Title: Sus scrofa CAV2 (Caveolin-2) [Q2QLE2]

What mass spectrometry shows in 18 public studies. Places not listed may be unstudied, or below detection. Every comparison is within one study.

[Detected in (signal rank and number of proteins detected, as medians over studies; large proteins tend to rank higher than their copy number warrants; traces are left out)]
- lung — no. 340 of 2800 (2 studies, 320 to 350)
- lung — no. 620 of 4200 (2 studies, 550 to 690)
- kidney — no. 590 of 3300 (1 study)
- artery — no. 610 of 2100 (1 study)
- breast — no. 650 of 2200 (1 study)
- muscle satellite cells — no. 930 of 2700 (1 study)
- lung upper lobe — no. 1000 of 2900 (1 study)
- lung lower lobe — no. 1100 of 3200 (1 study)
- heart — no. 940 of 2000 (2 studies, 900 to 980)
- longissimus dorsi muscle — no. 1700 of 5100 (1 study)
- heart left ventricle — no. 1200 of 2400 (2 studies, 700 to 1700)
- right ventricle — no. 1800 of 5000 (1 study)
- left atrium — no. 1900 of 5200 (1 study)
- right atrium — no. 1900 of 5200 (1 study)
- endometrium — no. 2000 of 5100 (1 study)
- cecum — no. 1700 of 3500 (1 study)
- proximal colon — no. 1800 of 3500 (1 study)
- left ventricle — no. 2400 of 5000 (1 study)
- pancreas — no. 2900 of 6900 (1 study)
- anterior pituitary cells — no. 4300 of 6400 (1 study)

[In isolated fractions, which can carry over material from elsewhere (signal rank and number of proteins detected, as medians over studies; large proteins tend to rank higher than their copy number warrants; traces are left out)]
- breast, decellularized extracellular matrix — no. 160 of 1300 (1 study)

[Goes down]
- 6 months vs 0 months old, large-body Lijiang pigs, in longissimus dorsi muscle of large-body Lijiang pigs: 2.4× (n=3)
- 6 months vs 0 months old, small-body Lijiang pigs, in longissimus dorsi muscle of small-body Lijiang pigs: 1.9× (n=3)